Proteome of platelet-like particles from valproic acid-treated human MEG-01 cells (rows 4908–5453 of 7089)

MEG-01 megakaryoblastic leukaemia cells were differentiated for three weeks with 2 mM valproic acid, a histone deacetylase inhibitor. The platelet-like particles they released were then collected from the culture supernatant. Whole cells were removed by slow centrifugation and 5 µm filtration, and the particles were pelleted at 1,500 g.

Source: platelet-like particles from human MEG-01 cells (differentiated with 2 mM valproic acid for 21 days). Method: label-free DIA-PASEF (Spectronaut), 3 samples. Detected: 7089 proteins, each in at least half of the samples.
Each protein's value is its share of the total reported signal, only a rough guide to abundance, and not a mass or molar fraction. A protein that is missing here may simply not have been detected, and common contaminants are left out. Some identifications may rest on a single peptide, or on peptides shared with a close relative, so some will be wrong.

gene	description	abundance (ppm)
TBC1D7	TBC1 domain family member 7	14
CFDP1	Craniofacial development protein 1	14
MAP2	Microtubule-associated protein 2	14
ZNF579	Zinc finger protein 579	14
STIM2	Stromal interaction molecule 2	14
CHD1	Chromodomain-helicase-DNA-binding protein 1	14
SNTB1	Beta-1-syntrophin	14
LSM8	U6 snRNA-associated Sm-like protein LSm8	14
COL5A1	Collagen alpha-1(V) chain	14
MEPCE	7SK snRNA methylphosphate capping enzyme	14
TOR3A	Torsin-3A	14
PARN	Poly(A)-specific ribonuclease PARN	14
CNTN1	Contactin-1	14
STX6	Syntaxin-6	14
AMPD3	AMP deaminase 3	14
SH2B3	SH2B adapter protein 3	14
TEX264	Testis-expressed protein 264	14
CARD16	Caspase recruitment domain-containing protein 16	14
GALNT16	Polypeptide N-acetylgalactosaminyltransferase 16	14
CHST12	Carbohydrate sulfotransferase 12	14
UBE2H	Ubiquitin-conjugating enzyme E2 H	14
MIB1	E3 ubiquitin-protein ligase MIB1	14
MCRIP1	Mapk-regulated corepressor-interacting protein 1	14
PODXL	Podocalyxin	14
LGALS3	Galectin-3	14
NHEJ1	Non-homologous end-joining factor 1	14
CYB561D2	Transmembrane reductase CYB561D2	14
NUBP2	Cytosolic Fe-S cluster assembly factor NUBP2	14
FES	Tyrosine-protein kinase Fes/Fps	14
ZFP36L1	mRNA decay activator protein ZFP36L1	14
ABL2	Tyrosine-protein kinase ABL2	14
HEATR5B	HEAT repeat-containing protein 5B	14
TSPAN13	Tetraspanin-13	14
TANK	TRAF family member-associated NF-kappa-B activator	14
PIH1D1	PIH1 domain-containing protein 1	14
C17orf75	Protein Njmu-R1	14
NTS	Neurotensin/neuromedin N	14
TRIM4	E3 ubiquitin-protein ligase TRIM4	14
GSTCD	Glutathione S-transferase C-terminal domain-containing protein	14
SYNE3	Nesprin-3	14
SEC14L2	SEC14-like protein 2	14
CKAP2L	Cytoskeleton-associated protein 2-like	14
GPC4	Glypican-4	14
L3HYPDH	Trans-3-hydroxy-L-proline dehydratase	14
TUSC2	Tumor suppressor candidate 2	14
RNF2	E3 ubiquitin-protein ligase RING2	14
APCDD1L	Protein APCDD1-like	14
PSMG3	Proteasome assembly chaperone 3	14
SUMF1	Formylglycine-generating enzyme	14
POFUT2	GDP-fucose protein O-fucosyltransferase 2	14
OAF	Out at first protein homolog	14
KIF4A	Chromosome-associated kinesin KIF4A	14
TAX1BP3	Tax1-binding protein 3	14
YEATS2	YEATS domain-containing protein 2	14
SMC2	Structural maintenance of chromosomes protein 2	14
TTI2	TELO2-interacting protein 2	14
PDPK1	3-phosphoinositide-dependent protein kinase 1	14
ARFIP2	Arfaptin-2	14
MTMR3	Phosphatidylinositol-3,5-bisphosphate 3-phosphatase MTMR3	14
SCRN2	Secernin-2	14
PRKD3	Serine/threonine-protein kinase D3	14
NUBP1	Cytosolic Fe-S cluster assembly factor NUBP1	14
BRAT1	Integrator complex assembly factor BRAT1	14
CD200R1	Cell surface glycoprotein CD200 receptor 1	14
ORC5	Origin recognition complex subunit 5	14
NUDT2	Bis(5'-nucleosyl)-tetraphosphatase [asymmetrical]	14
ZFYVE27	Protrudin	14
SCARB1	Scavenger receptor class B member 1	14
SRA1	Steroid receptor RNA activator 1	14
NSUN4	5-cytosine rRNA methyltransferase NSUN4	14
CTU2	Cytoplasmic tRNA 2-thiolation protein 2	14
RNF40	E3 ubiquitin-protein ligase BRE1B	14
SLCO4C1	Solute carrier organic anion transporter family member 4C1	14
EXD2	Exonuclease 3'-5' domain-containing protein 2	14
INPP4A	Inositol polyphosphate-4-phosphatase type I A	14
COG6	Conserved oligomeric Golgi complex subunit 6	14
TOM1	Target of Myb1 membrane trafficking protein	14
SIGLEC5	Sialic acid-binding Ig-like lectin 5	14
FEZ2	Fasciculation and elongation protein zeta-2	14
ARB2A	Cotranscriptional regulator ARB2A	14
PKN2	Serine/threonine-protein kinase N2	14
LETM2	LETM1 domain-containing protein LETM2, mitochondrial	14
MIOS	GATOR2 complex protein MIOS	14
GPATCH11	G patch domain-containing protein 11	14
ITGAL	Integrin alpha-L	14
RSRP1	Arginine/serine-rich protein 1	14
IVNS1ABP	Influenza virus NS1A-binding protein	14
ZFYVE1	Zinc finger FYVE domain-containing protein 1	14
SPG11	Spatacsin	14
SIDT2	SID1 transmembrane family member 2	14
GPR155	Lysosomal cholesterol signaling protein	14
SNX17	Sorting nexin-17	14
AAGAB	Alpha- and gamma-adaptin-binding protein p34	14
SH3BGRL2	SH3 domain-binding glutamic acid-rich-like protein 2	14
CPNE2	Copine-2	14
ZZEF1	Zinc finger ZZ-type and EF-hand domain-containing protein 1	14
ATP9B	Probable phospholipid-transporting ATPase IIB	14
FCHO1	F-BAR domain only protein 1	14
PTPMT1	Phosphatidylglycerophosphatase and protein-tyrosine phosphatase 1	14
C11orf96	Uncharacterized protein C11orf96	14
SLC29A2	Equilibrative nucleoside transporter 2	14
SDHAF1	Succinate dehydrogenase assembly factor 1, mitochondrial	14
HOMER3	Homer protein homolog 3	14
OSMR	Oncostatin-M-specific receptor subunit beta	14
CLYBL	Citramalyl-CoA lyase, mitochondrial	14
RIF1	Telomere-associated protein RIF1	14
ENTPD5	Nucleoside diphosphate phosphatase ENTPD5	14
TPRKB	EKC/KEOPS complex subunit TPRKB	14
MCTP2	Multiple C2 and transmembrane domain-containing protein 2	14
SCML2	Sex comb on midleg-like protein 2	14
DMAC2	Distal membrane-arm assembly complex protein 2	14
POLR3F	DNA-directed RNA polymerase III subunit RPC6	14
PTPN22	Tyrosine-protein phosphatase non-receptor type 22	14
LPCAT4	Lysophospholipid acyltransferase LPCAT4	14
PASK	PAS domain-containing serine/threonine-protein kinase	14
DAP	Death-associated protein 1	14
CD36	Platelet glycoprotein 4	14
PKLR	Pyruvate kinase PKLR	14
RBM4	RNA-binding protein 4	14
SMG1	Serine/threonine-protein kinase SMG1	14
NUBPL	Iron-sulfur cluster transfer protein NUBPL	14
GOLGA8O/GOLGA8N	Golgin subfamily A member 8O	14
MTX3	Metaxin-3	14
GYPC	Glycophorin-C	14
PEX13	Peroxisomal membrane protein PEX13	13
XPR1	Solute carrier family 53 member 1	13
PARL	Presenilin-associated rhomboid-like protein, mitochondrial	13
SLC27A4	Long-chain fatty acid transport protein 4	13
CYP2U1	Cytochrome P450 2U1	13
PURG	Purine-rich element-binding protein gamma	13
MMAA	Methylmalonic aciduria type A protein, mitochondrial	13
SEL1L3	Protein sel-1 homolog 3	13
ANKRD22	Ankyrin repeat domain-containing protein 22	13
NKRF	NF-kappa-B-repressing factor	13
CPA1/CPB1	Carboxypeptidase A1	13
ACOX3	Peroxisomal acyl-coenzyme A oxidase 3	13
AURKB	Aurora kinase B	13
STAP1	Signal-transducing adaptor protein 1	13
MNAT1	CDK-activating kinase assembly factor MAT1	13
TMEM135	Transmembrane protein 135	13
EPHB4	Ephrin type-B receptor 4	13
RRM1	Ribonucleoside-diphosphate reductase large subunit	13
DOHH	Deoxyhypusine hydroxylase	13
MAP3K4	Mitogen-activated protein kinase kinase kinase 4	13
INTS4	Integrator complex subunit 4	13
NGFR	Tumor necrosis factor receptor superfamily member 16	13
BAD	Bcl2-associated agonist of cell death	13
FUNDC1	FUN14 domain-containing protein 1	13
AHR	Aryl hydrocarbon receptor	13
MSR1	Macrophage scavenger receptor types I and II	13
MFSD6	Major facilitator superfamily domain-containing protein 6	13
FCGRT	IgG receptor FcRn large subunit p51	13
MORC2	ATPase MORC2	13
CBX5	Chromobox protein homolog 5	13
ELL	RNA polymerase II elongation factor ELL	13
CRISPLD1	Cysteine-rich secretory protein LCCL domain-containing 1	13
ALOX5	Polyunsaturated fatty acid 5-lipoxygenase	13
MGAT2	Alpha-1,6-mannosyl-glycoprotein 2-beta-N-acetylglucosaminyltransferase	13
GAB2	GRB2-associated-binding protein 2	13
SLC38A9	Neutral amino acid transporter 9	13
TASOR2	Protein TASOR 2	13
IGHMBP2	DNA-binding protein SMUBP-2	13
GPKOW	G-patch domain and KOW motifs-containing protein	13
KDM2A	Lysine-specific demethylase 2A	13
MEST	Mesoderm-specific transcript homolog protein	13
RECK	Reversion-inducing cysteine-rich protein with Kazal motifs	13
GRAMD2B	GRAM domain-containing protein 2B	13
SURF6	Surfeit locus protein 6	13
FAM136A	Protein FAM136A	13
ARHGAP21	Rho GTPase-activating protein 21	13
CSNK1G1	Casein kinase I isoform gamma-1	13
GALT	Galactose-1-phosphate uridylyltransferase	13
UBE2E2	Ubiquitin-conjugating enzyme E2 E2	13
PARP12	Protein mono-ADP-ribosyltransferase PARP12	13
RCE1	CAAX prenyl protease 2	13
CAMLG	Guided entry of tail-anchored proteins factor CAMLG	13
SLC25A25	Mitochondrial adenyl nucleotide antiporter SLC25A25	13
ALKBH1	Nucleic acid dioxygenase ALKBH1	13
POGLUT1	Protein O-glucosyltransferase 1	13
MCEE	Methylmalonyl-CoA epimerase, mitochondrial	13
SUFU	Suppressor of fused homolog	13
ESF1	ESF1 homolog	13
PTPN9	Tyrosine-protein phosphatase non-receptor type 9	13
PSEN1	Presenilin-1	13
NAA40	N-alpha-acetyltransferase 40	13
PARP4	Protein mono-ADP-ribosyltransferase PARP4	13
CNOT3	CCR4-NOT transcription complex subunit 3	13
ANGPT1	Angiopoietin-1	13
TARBP2	RISC-loading complex subunit TARBP2	13
UFSP2	Ufm1-specific protease 2	13
PBRM1	Protein polybromo-1	13
TSPYL1	Testis-specific Y-encoded-like protein 1	13
KHDRBS3	KH domain-containing, RNA-binding, signal transduction-associated protein 3	13
MED15	Mediator of RNA polymerase II transcription subunit 15	13
GIGYF1	GRB10-interacting GYF protein 1	13
FAM234A	Protein FAM234A	13
PHACTR4	Phosphatase and actin regulator 4	13
SLC9A7	Sodium/hydrogen exchanger 7	13
LRFN1	Leucine-rich repeat and fibronectin type III domain-containing protein 1	13
ERAL1	GTPase Era, mitochondrial	13
TMA16	Translation machinery-associated protein 16	13
NBEAL1	Neurobeachin-like protein 1	13
NEK7	Serine/threonine-protein kinase Nek7	13
BOLA3	BolA-like protein 3	13
PIK3CB	Phosphatidylinositol 4,5-bisphosphate 3-kinase catalytic subunit beta isoform	13
ECD	Protein ecdysoneless homolog	13
METTL3	N(6)-adenosine-methyltransferase catalytic subunit METTL3	13
TRIM33	E3 ubiquitin-protein ligase TRIM33	13
BRD2	Bromodomain-containing protein 2	13
PANK2	Pantothenate kinase 2, mitochondrial	13
RETREG2	Reticulophagy regulator 2	13
CGGBP1	CGG triplet repeat-binding protein 1	13
ALPL	Alkaline phosphatase, tissue-nonspecific isozyme	13
TRPM4	Transient receptor potential cation channel subfamily M member 4	13
SETD7	Histone-lysine N-methyltransferase SETD7	13
HYAL3	Hyaluronidase-3	13
ENGASE	Cytosolic endo-beta-N-acetylglucosaminidase	13
PPP1R10	Serine/threonine-protein phosphatase 1 regulatory subunit 10	13
GTF2H1	General transcription factor IIH subunit 1	13
NDUFA3	NADH dehydrogenase [ubiquinone] 1 alpha subcomplex subunit 3	13
FOXK2	Forkhead box protein K2	13
CISD3	CDGSH iron-sulfur domain-containing protein 3, mitochondrial	13
COL9A1	Collagen alpha-1(IX) chain	13
SCPEP1	Retinoid-inducible serine carboxypeptidase	13
PDZD7	PDZ domain-containing protein 7	13
GPN3	GPN-loop GTPase 3	13
DFFB	DNA fragmentation factor subunit beta	13
MICAL3	[F-actin]-monooxygenase MICAL3	13
IL18R1	Interleukin-18 receptor 1	13
MRPL51	Large ribosomal subunit protein mL51	13
TMEM63A	Mechanosensitive cation channel TMEM63A	13
TOM1L2	TOM1-like protein 2	13
TNIP1	TNFAIP3-interacting protein 1	13
GCC1	GRIP and coiled-coil domain-containing protein 1	13
CWF19L1	CWF19-like protein 1	13
TCP11L1	T-complex protein 11-like protein 1	13
RNF114	E3 ubiquitin-protein ligase RNF114	13
PHETA1	Sesquipedalian-1	13
AGFG2	Arf-GAP domain and FG repeat-containing protein 2	13
SLC39A11	Zinc transporter ZIP11	13
TMEM68	DGAT1/2-independent enzyme synthesizing storage lipids	13
DDX31	ATP-dependent DNA helicase DDX31	13
N4BP1	NEDD4-binding protein 1	13
MON1A	Vacuolar fusion protein MON1 homolog A	13
SLC50A1	Sugar transporter SWEET1	13
PPP3CC	Serine/threonine-protein phosphatase 2B catalytic subunit gamma isoform	13
SLC39A3	Zinc transporter ZIP3	13
PTPRG	Receptor-type tyrosine-protein phosphatase gamma	13
CCL2	C-C motif chemokine 2	13
DNM3	Dynamin-3	13
ATG4A	Cysteine protease ATG4A	13
TIGAR	Fructose-2,6-bisphosphatase TIGAR	13
MAPK7	Mitogen-activated protein kinase 7	13
GAL	Galanin peptides	13
MRPS18C	Small ribosomal subunit protein bS18m	13
PIK3R1	Phosphatidylinositol 3-kinase regulatory subunit alpha	12
FCHSD1	F-BAR and double SH3 domains protein 1	12
MED11	Mediator of RNA polymerase II transcription subunit 11	12
LARP6	La-related protein 6	12
GFER	FAD-linked sulfhydryl oxidase ALR	12
CDKN2C	Cyclin-dependent kinase 4 inhibitor C	12
STAT4	Signal transducer and activator of transcription 4	12
TPX2	Targeting protein for Xklp2	12
STARD8	StAR-related lipid transfer protein 8	12
F8A1	40-kDa huntingtin-associated protein	12
NEU3	Sialidase-3	12
FNDC3B	Fibronectin type III domain-containing protein 3B	12
TACC3	Transforming acidic coiled-coil-containing protein 3	12
PIK3CA	Phosphatidylinositol 4,5-bisphosphate 3-kinase catalytic subunit alpha isoform	12
STARD3	StAR-related lipid transfer protein 3	12
ISCA2	Iron-sulfur cluster assembly 2 homolog, mitochondrial	12
PLK1	Serine/threonine-protein kinase PLK1	12
FBXW11	F-box/WD repeat-containing protein 11	12
SUGCT	Succinyl-CoA:glutarate CoA-transferase	12
DEGS1	Sphingolipid delta(4)-desaturase DES1	12
ZMYND15	Zinc finger MYND domain-containing protein 15	12
ATP6V0A2	V-type proton ATPase 116 kDa subunit a 2	12
TFR2	Transferrin receptor protein 2	12
PLEKHA1	Pleckstrin homology domain-containing family A member 1	12
GIMAP1	GTPase IMAP family member 1	12
MAF1	Repressor of RNA polymerase III transcription MAF1 homolog	12
UBE3D	E3 ubiquitin-protein ligase E3D	12
CCNK	Cyclin-K	12
ZC3H18	Zinc finger CCCH domain-containing protein 18	12
C2orf69	Mitochondrial protein C2orf69	12
HIP1	Huntingtin-interacting protein 1	12
KATNA1	Katanin p60 ATPase-containing subunit A1	12
TBC1D1	TBC1 domain family member 1	12
LGALSL	Galectin-related protein	12
SEPTIN3	Neuronal-specific septin-3	12
FGD3	FYVE, RhoGEF and PH domain-containing protein 3	12
LONRF2	LON peptidase N-terminal domain and RING finger protein 2	12
AMOTL1	Angiomotin-like protein 1	12
TMOD1	Tropomodulin-1	12
PTER	N-acetyltaurine hydrolase	12
TYW5	tRNA wybutosine-synthesizing protein 5	12
CPSF4	Cleavage and polyadenylation specificity factor subunit 4	12
GTDC1	tRNA-queuosine alpha-mannosyltransferase	12
VPS37A	Vacuolar protein sorting-associated protein 37A	12
TMEM59	Transmembrane protein 59	12
KLC2	Kinesin light chain 2	12
NOL4L	Nucleolar protein 4-like	12
SAP18	Histone deacetylase complex subunit SAP18	12
RBBP5	Retinoblastoma-binding protein 5	12
CHMP7	Charged multivesicular body protein 7	12
GTF3C3	General transcription factor 3C polypeptide 3	12
MED22	Mediator of RNA polymerase II transcription subunit 22	12
UQCR11	Cytochrome b-c1 complex subunit 10	12
STX16	Syntaxin-16	12
RIOK1	Serine/threonine-protein kinase RIO1	12
FTSJ1	tRNA (cytidine(32)/guanosine(34)-2'-O)-methyltransferase	12
GOLGA4	Golgin subfamily A member 4	12
ABCG2	Broad substrate specificity ATP-binding cassette transporter ABCG2	12
JAM3	Junctional adhesion molecule C	12
THAP11	THAP domain-containing protein 11	12
SLC25A32	Solute carrier family 25 member 32	12
CWC27	Spliceosome-associated protein CWC27 homolog	12
AKTIP	AKT-interacting protein	12
KIF21A	Kinesin-like protein KIF21A	12
NOTCH1	Neurogenic locus notch homolog protein 1	12
WIPI2	WD repeat domain phosphoinositide-interacting protein 2	12
ADGRE2	Adhesion G protein-coupled receptor E2	12
STX17	Syntaxin-17	12
TRIM58	E3 ubiquitin-protein ligase TRIM58	12
TMEM87B	Transmembrane protein 87B	12
RINT1	RAD50-interacting protein 1	12
NSUN6	tRNA (cytosine(72)-C(5))-methyltransferase NSUN6	12
TGFB1I1	Transforming growth factor beta-1-induced transcript 1 protein	12
EPPK1	Epiplakin	12
SLCO3A1	Solute carrier organic anion transporter family member 3A1	12
GOLPH3L	Golgi phosphoprotein 3-like	12
YY1	Transcriptional repressor protein YY1	12
CEMIP	Cell migration-inducing and hyaluronan-binding protein	12
ATXN2	Ataxin-2	12
TM7SF2	Delta(14)-sterol reductase TM7SF2	12
SLC37A4	Glucose-6-phosphate exchanger SLC37A4	12
SLC35B4	Nucleotide sugar transporter SLC35B4	12
ARPP19	cAMP-regulated phosphoprotein 19	12
TRIM32	E3 ubiquitin-protein ligase TRIM32	12
RAB33B	Ras-related protein Rab-33B	12
TRMT5	tRNA (guanine(37)-N(1))-methyltransferase	12
GDPGP1	GDP-D-glucose phosphorylase 1	12
SBF2	Myotubularin-related protein 13	12
TFPI	Tissue factor pathway inhibitor	12
DHX37	Probable ATP-dependent RNA helicase DHX37	12
RBPJ	Recombining binding protein suppressor of hairless	12
PAXX	Protein PAXX	12
C1orf52	UPF0690 protein C1orf52	12
UCK2	Uridine-cytidine kinase 2	12
RAB34	Ras-related protein Rab-34	12
SP3	Transcription factor Sp3	12
PIP5K1C	Phosphatidylinositol 4-phosphate 5-kinase type-1 gamma	12
MRM1	rRNA methyltransferase 1, mitochondrial	12
FYB1	FYN-binding protein 1	12
MORF4L1	Mortality factor 4-like protein 1	12
BORCS5	BLOC-1-related complex subunit 5	12
ATP13A3	Polyamine-transporting ATPase 13A3	12
IGSF8	Immunoglobulin superfamily member 8	12
RASD2	GTP-binding protein Rhes	12
RNF11	RING finger protein 11	12
TRAPPC2L	Trafficking protein particle complex subunit 2-like protein	12
NMI	N-myc-interactor	12
UGT8	2-hydroxyacylsphingosine 1-beta-galactosyltransferase	12
LIMK2	LIM domain kinase 2	12
ELAC1	Zinc phosphodiesterase ELAC protein 1	12
ZNF574	Zinc finger protein 574	12
RNF25	E3 ubiquitin-protein ligase RNF25	12
ZFP91	E3 ubiquitin-protein ligase ZFP91	12
TDRD7	Tudor domain-containing protein 7	12
SUN1	SUN domain-containing protein 1	12
B4GALT1	Beta-1,4-galactosyltransferase 1	12
TRIM41	E3 ubiquitin-protein ligase TRIM41	12
WASF1	Actin-binding protein WASF1	12
MX1	Interferon-induced GTP-binding protein Mx1	12
SNTB2	Beta-2-syntrophin	12
RBM42	RNA-binding protein 42	12
GTPBP8	GTP-binding protein 8	12
ANAPC10	Anaphase-promoting complex subunit 10	12
WDR45	WD repeat domain phosphoinositide-interacting protein 4	12
LAMA3	Laminin subunit alpha-3	12
CDC40	Pre-mRNA-processing factor 17	12
CYP2J2	Cytochrome P450 2J2	12
SCRN3	Secernin-3	12
PFKFB3	6-phosphofructo-2-kinase/fructose-2,6-bisphosphatase 3	12
NAA30	N-alpha-acetyltransferase 30	12
RSBN1	Lysine-specific demethylase 9	12
COG1	Conserved oligomeric Golgi complex subunit 1	12
TRIM11	E3 ubiquitin-protein ligase TRIM11	12
MSRB3	Methionine-R-sulfoxide reductase B3	12
WDR59	GATOR2 complex protein WDR59	12
PTPRF	Receptor-type tyrosine-protein phosphatase F	11
NEGR1	Neuronal growth regulator 1	11
GMIP	GEM-interacting protein	11
INPP5F	Phosphatidylinositide phosphatase SAC2	11
TSC22D4	TSC22 domain family protein 4	11
RASA2	Ras GTPase-activating protein 2	11
TTC19	Tetratricopeptide repeat protein 19, mitochondrial	11
HDAC7	Histone deacetylase 7	11
ANKRD54	Ankyrin repeat domain-containing protein 54	11
SLC2A4	Solute carrier family 2, facilitated glucose transporter member 4	11
ZNF787	Zinc finger protein 787	11
ZNF428	Zinc finger protein 428	11
BRCC3	Lys-63-specific deubiquitinase BRCC36	11
NUDT1	Oxidized purine nucleoside triphosphate hydrolase	11
PPP2R2D	Serine/threonine-protein phosphatase 2A 55 kDa regulatory subunit B delta isoform	11
ABHD11	sn-1-specific diacylglycerol lipase ABHD11	11
B3GALT6	Beta-1,3-galactosyltransferase 6	11
MAU2	MAU2 chromatid cohesion factor homolog	11
LRRC1	Leucine-rich repeat-containing protein 1	11
MED6	Mediator of RNA polymerase II transcription subunit 6	11
ANKRD27	Ankyrin repeat domain-containing protein 27	11
UNC93B1	Protein unc-93 homolog B1	11
SDHAF2	Succinate dehydrogenase assembly factor 2, mitochondrial	11
TMEM97	Sigma intracellular receptor 2	11
ITPK1	Inositol-tetrakisphosphate 1-kinase	11
SPPL2A	Signal peptide peptidase-like 2A	11
TMEM186	Transmembrane protein 186	11
NFKBIB	NF-kappa-B inhibitor beta	11
GATC	Glutamyl-tRNA(Gln) amidotransferase subunit C, mitochondrial	11
EPHB2	Ephrin type-B receptor 2	11
GLCE	D-glucuronyl C5-epimerase	11
TMEM106B	Transmembrane protein 106B	11
MTNAP1	Mitochondrial nucleoid-associated protein 1	11
WASHC2A	WASH complex subunit 2A	11
CETN2	Centrin-2	11
CKAP2	Cytoskeleton-associated protein 2	11
BACC1	BPTF-associated chromatin complex component 1	11
BORCS6	BLOC-1-related complex subunit 6	11
PTK7	Inactive tyrosine-protein kinase 7	11
EPG5	Ectopic P granules protein 5 homolog	11
ASS1	Argininosuccinate synthase	11
CCDC59	Thyroid transcription factor 1-associated protein 26	11
RGP1	RAB6A-GEF complex partner protein 2	11
PGS1	CDP-diacylglycerol--glycerol-3-phosphate 3-phosphatidyltransferase, mitochondrial	11
SKAP2	Src kinase-associated phosphoprotein 2	11
FHIP1B	FHF complex subunit HOOK-interacting protein 1B	11
IGDCC4	Immunoglobulin superfamily DCC subclass member 4	11
LRRC58	Leucine-rich repeat-containing protein 58	11
ZNF557	Zinc finger protein 557	11
SPIN1	Spindlin-1	11
ADAM15	Disintegrin and metalloproteinase domain-containing protein 15	11
FOCAD	Focadhesin	11
EXT1	Exostosin-1	11
TMEM237	Transmembrane protein 237	11
IL3RA	Interleukin-3 receptor subunit alpha	11
NUS1	Dehydrodolichyl diphosphate synthase complex subunit NUS1	11
CRMP1	Dihydropyrimidinase-related protein 1	11
RHBDF2	Inactive rhomboid protein 2	11
LYST	Lysosomal-trafficking regulator	11
NDUFAF8	NADH dehydrogenase [ubiquinone] 1 alpha subcomplex assembly factor 8	11
SLC38A10	Solute carrier family 38 member 10	11
BUD23	18S rRNA (guanine-N(7))-methyltransferase	11
SLC7A1	High affinity cationic amino acid transporter 1	11
MED24	Mediator of RNA polymerase II transcription subunit 24	11
CEP85	Centrosomal protein of 85 kDa	11
CCS	Copper chaperone for superoxide dismutase	11
SLC4A2	Anion exchange protein 2	11
CRYBG3	Very large A-kinase anchor protein	11
ENPP3	Ectonucleotide pyrophosphatase/phosphodiesterase family member 3	11
CYP4V2	Cytochrome P450 4V2	11
PRNP	Major prion protein	11
NBN	Nibrin	11
PGGT1B	Geranylgeranyl transferase type-1 subunit beta	11
ABCA3	Phospholipid-transporting ATPase ABCA3	11
CETN3	Centrin-3	11
DOP1A	Protein DOP1A	11
MEF2D	Myocyte-specific enhancer factor 2D	11
CPD	Carboxypeptidase D	11
FST	Follistatin	11
HERC1	Probable E3 ubiquitin-protein ligase HERC1	11
RPS6KB2	Ribosomal protein S6 kinase beta-2	11
SRD5A3	Polyprenal reductase	11
RBM3	RNA-binding protein 3	11
FBXL12	F-box/LRR-repeat protein 12	11
PLEKHM2	Pleckstrin homology domain-containing family M member 2	11
PDSS2	All trans-polyprenyl-diphosphate synthase PDSS2	11
LPIN2	Phosphatidate phosphatase LPIN2	11
INTS1	Integrator complex subunit 1	11
ANLN	Anillin	11
MPDZ	Multiple PDZ domain protein	11
RNF7	RING-box protein 2	11
SMAD4	Mothers against decapentaplegic homolog 4	11
ZCCHC8	Zinc finger CCHC domain-containing protein 8	11
DHRS2	Dehydrogenase/reductase SDR family member 2, mitochondrial	11
PRPF39	Pre-mRNA-processing factor 39	11
CDH11	Cadherin-11	11
CINP	Cyclin-dependent kinase 2-interacting protein	11
MAPKBP1	Mitogen-activated protein kinase-binding protein 1	11
ARHGEF40	Rho guanine nucleotide exchange factor 40	11
ELOVL4	Very long chain fatty acid elongase 4	11
FSTL1	Follistatin-related protein 1	11
YOD1	Ubiquitin thioesterase OTU1	11
TYW1	S-adenosyl-L-methionine-dependent tRNA 4-demethylwyosine synthase TYW1	11
TPRG1L	Tumor protein p63-regulated gene 1-like protein	11
MANBAL	Protein MANBAL	11
CHD8	Chromodomain-helicase-DNA-binding protein 8	11
GXYLT1	Glucoside xylosyltransferase 1	11
ACAP1	Arf-GAP with coiled-coil, ANK repeat and PH domain-containing protein 1	11
SLC5A6	Sodium-dependent multivitamin transporter	11
BAIAP2	BAR/IMD domain-containing adapter protein 2	11
APOBEC3C	DNA dC->dU-editing enzyme APOBEC-3C	11
GIMAP5	GTPase IMAP family member 5	11
HOMER2	Homer protein homolog 2	11
CD80	T-lymphocyte activation antigen CD80	11
CAPN5	Calpain-5	11
PLD6	Mitochondrial cardiolipin hydrolase	11
GPAT4	Glycerol-3-phosphate acyltransferase 4	11
SH2D2A	SH2 domain-containing protein 2A	11
SZRD1	SUZ RNA-binding domain-containing	11
DYNLT1	Dynein light chain Tctex-type 1	11
BCAM	Basal cell adhesion molecule	11
UNC119B	Protein unc-119 homolog B	11
UNC13B	Protein unc-13 homolog B	11
SLC30A6	Zinc transporter 6	11
HECTD4	Probable E3 ubiquitin-protein ligase HECTD4	11
RBFA	Putative ribosome-binding factor A, mitochondrial	11
SLC39A14	Metal cation symporter ZIP14	11
PTP4A1	Protein tyrosine phosphatase type IVA 1	11
KTI12	Protein KTI12 homolog	11
HDDC2	5'-deoxynucleotidase HDDC2	11
TANC2	Protein TANC2	10
PLEKHJ1	Pleckstrin homology domain-containing family J member 1	10
FLT4	Vascular endothelial growth factor receptor 3	10
ZCCHC17	Zinc finger CCHC domain-containing protein 17	10
VAMP4	Vesicle-associated membrane protein 4	10
EVI5L	EVI5-like protein	10
TXNL4A	Thioredoxin-like protein 4A	10
SPECC1L	Cytospin-A	10
MSH6	DNA mismatch repair protein Msh6	10
VPS41	Vacuolar protein sorting-associated protein 41 homolog	10
SLC12A4	Solute carrier family 12 member 4	10
WAPL	Wings apart-like protein homolog	10
LAT	Linker for activation of T-cells family member 1	10
SYTL4	Synaptotagmin-like protein 4	10
AAR2	Protein AAR2 homolog	10
EHBP1	EH domain-binding protein 1	10
PREPL	Prolyl endopeptidase-like	10
ELAVL2	ELAV-like protein 2	10
PEX5	Peroxisomal targeting signal 1 receptor	10
PITPNC1	Cytoplasmic phosphatidylinositol transfer protein 1	10
CYLD	Ubiquitin carboxyl-terminal hydrolase CYLD	10
STBD1	Starch-binding domain-containing protein 1	10
TRAPPC12	Trafficking protein particle complex subunit 12	10
PRMT7	Protein arginine N-methyltransferase 7	10
C2orf49	Ashwin	10
MAP3K3	Mitogen-activated protein kinase kinase kinase 3	10